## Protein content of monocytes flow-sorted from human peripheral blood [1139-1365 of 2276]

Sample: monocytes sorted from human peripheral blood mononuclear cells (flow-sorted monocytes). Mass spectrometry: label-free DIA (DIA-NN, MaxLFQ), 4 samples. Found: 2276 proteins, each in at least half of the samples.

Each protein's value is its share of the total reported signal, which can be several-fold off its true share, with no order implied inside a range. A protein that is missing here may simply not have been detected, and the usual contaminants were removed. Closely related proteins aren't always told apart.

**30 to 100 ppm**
* ABCD1 [P33897]
* ABCF1 [Q8NE71]
* ABRAXAS2 [Q15018]
* ACAD9 [Q9H845]
* ACP1 [P24666]
* ACSL1 [P33121]
* ADD3 [Q9UEY8]
* ADH5 [P11766]
* ADSL [P30566]
* AGPS [O00116]
* AIP [O00170]
* AKAP13 [Q12802]
* ALDH3B1 [P43353]
* ANKRD44 [Q8N8A2]
* AP2S1 [P53680]
* AP3S1 [Q92572]
* ARF6 [P62330]
* ARHGAP25 [P42331]
* ARHGEF2 [Q92974]
* ARVCF [O00192]
* ATL3 [Q6DD88]
* ATP1B3 [P54709]
* ATP2A3 [Q93084]
* ATP6V1H [Q9UI12]
* ATXN2L [Q8WWM7]
* BAX [Q07812]
* BROX [Q5VW32]
* CARS1 [P49589]
* CBL [P22681]
* CD48 [P09326]
* CELF2 [O95319]
* CHMP4A [Q9BY43]
* CIAPIN1 [Q6FI81]
* COMT [P21964]
* COPB1 [P53618]
* COPG2 [Q9UBF2]
* COPS2 [P61201]
* COPS3 [Q9UNS2]
* COPS5 [Q92905]
* CORO1B [Q9BR76]
* COX5A [P20674]
* CPSF1 [Q10570]
* CPSF7 [Q8N684]
* CREB1 [P16220]
* CTPS1 [P17812]
* CYFIP1 [Q7L576]
* DCK [P27707]
* DCXR [Q7Z4W1]
* DDRGK1 [Q96HY6]
* DDX19A/DDX19B [Q9NUU7]
* DDX5 [P17844]
* DEF6 [Q9H4E7]
* DENR [O43583]
* DHX15 [O43143]
* DNAJA2 [O60884]
* DNAJB1 [P25685]
* DNAJB11 [Q9UBS4]
* DOK2 [O60496]
* DOK3 [Q7L591]
* DVL2 [O14641]
* ELMO1 [Q92556]
* ELMO2 [Q96JJ3]
* EMC1 [Q8N766]
* EPS15L1 [Q9UBC2]
* ESYT2 [A0FGR8]
* ETF1 [P62495]
* FAH [P16930]
* FASN [P49327]
* FCGR2B [P31994]
* FES [P07332]
* FGD3 [Q5JSP0]
* FYB1 [O15117]
* GBA1 [P04062]
* GDI1 [P31150]
* GET3 [O43681]
* GIMAP4 [Q9NUV9]
* GIMAP7 [Q8NHV1]
* GLB1 [P16278]
* GLYR1 [Q49A26]
* GMPPA [Q96IJ6]
* GOT2 [P00505]
* GPD2 [P43304]
* GRHPR [Q9UBQ7]
* GSPT1 [P15170]
* GSS [P48637]
* GYG1 [P46976]
* HAGH [Q16775]
* HDLBP [Q00341]
* HLA-DMB [P28068]
* HSD17B12 [Q53GQ0]
* HTATIP2 [Q9BUP3]
* IDH3G [P51553]
* IMPA1 [P29218]
* IMPA2 [O14732]
* IRF5 [Q13568]
* ITGA5 [P08648]
* ITPA [Q9BY32]
* KLC1 [Q07866]
* LETM1 [O95202]
* LGALS3 [P17931]
* LILRB2 [Q8N423]
* LRP1 [Q07954]
* MAPK14 [Q16539]
* MAT2B [Q9NZL9]
* MAVS [Q7Z434]
* MCM2 [P49736]
* MESD [Q14696]
* MGST3 [O14880]
* MOGS [Q13724]
* MTAP [Q13126]
* MYH4 [Q9Y623]
* MYO18A [Q92614]
* MYOF [Q9NZM1]
* NADK [O95544]
* NCCRP1 [Q6ZVX7]
* NCSTN [Q92542]
* NDUFV1 [P49821]
* NELFB [Q8WX92]
* NIPSNAP3A [Q9UFN0]
* NIT2 [Q9NQR4]
* NPC2 [P61916]
* NUCB1 [Q02818]
* NUDT21 [O43809]
* NUP93 [Q8N1F7]
* NUTF2 [P61970]
* OPA1 [O60313]
* OSBP [P22059]
* OSGEP [Q9NPF4]
* PDS5B [Q9NTI5]
* PGP [A6NDG6]
* PIK3AP1 [Q6ZUJ8]
* PIK3CD [O00329]
* PIN4 [Q9Y237]
* PKN1 [Q16512]
* PLPBP [O94903]
* PMM2 [O15305]
* POF1B [Q8WVV4]
* POLR2B [P30876]
* PPA1 [Q15181]
* PPM1G [O15355]
* PPP2CB/PPP2CA [P62714]
* PPP2R2A [P63151]
* PRCP [P42785]
* PREX1 [Q8TCU6]
* PSMD1 [Q99460]
* PSMD12 [O00232]
* PSMD6 [Q15008]
* PSMD9 [O00233]
* PTPRJ [Q12913]
* PUF60 [Q9UHX1]
* PYGB [P11216]
* QARS1 [P47897]
* RAB11FIP1 [Q6WKZ4]
* RAB44 [Q7Z6P3]
* RAD23A [P54725]
* RANBP2 [P49792]
* RAVER1 [Q8IY67]
* RBM12 [Q9NTZ6]
* RBM17 [Q96I25]
* RECQL [P46063]
* RELA [Q04206]
* RP2 [O75695]
* RPL32 [P62910]
* RPS17 [P08708]
* RSL1D1 [O76021]
* RTN1 [Q16799]
* RUFY1 [Q96T51]
* SART3 [Q15020]
* SCAMP2 [O15127]
* SCAMP3 [O14828]
* SCARB2 [Q14108]
* SEC23A [Q15436]
* SEC31A [O94979]
* SEPTIN2 [Q15019]
* SERPINB9 [P50453]
* SH3GL1 [Q99961]
* SH3GLB1 [Q9Y371]
* SKP1 [P63208]
* SLC25A1 [P53007]
* SLC25A11 [Q02978]
* SLC25A20 [O43772]
* SMARCD2 [Q92925]
* SNRPB2 [P08579]
* SNU13 [P55769]
* SORT1 [Q99523]
* SRP72 [O76094]
* SRPRB [Q9Y5M8]
* SRRM2 [Q9UQ35]
* SRSF9 [Q13242]
* STAT3 [P40763]
* STK24 [Q9Y6E0]
* STOM [P27105]
* STT3B [Q8TCJ2]
* STX11 [O75558]
* SUCLA2 [Q9P2R7]
* SUMO1 [P63165]
* SUPT16H [Q9Y5B9]
* SYNCRIP [O60506]
* SYNGR1 [O43759]
* THEMIS2 [Q5TEJ8]
* TIMM50 [Q3ZCQ8]
* TMED5 [Q9Y3A6]
* TMSB4X [P62328]
* TMX3 [Q96JJ7]
* TMX4 [Q9H1E5]
* TNFAIP2 [Q03169]
* TNFAIP8L2 [Q6P589]
* TOM1 [O60784]
* TOP2B [Q02880]
* TOR4A [Q9NXH8]
* TPMT [P51580]
* TPR [P12270]
* TRIM21 [P19474]
* TSG101 [Q99816]
* TTLL12 [Q14166]
* UBA2 [Q9UBT2]
* UBA6 [A0AVT1]
* UBE2D3 [P61077]
* UBE2K [P61086]
* UBE2M [P61081]
* UBQLN2 [Q9UHD9]
* UBTF [P17480]
* UCHL5 [Q9Y5K5]
* UPF1 [Q92900]
* USP7 [Q93009]
* WDR82 [Q6UXN9]
* YBX3 [P16989]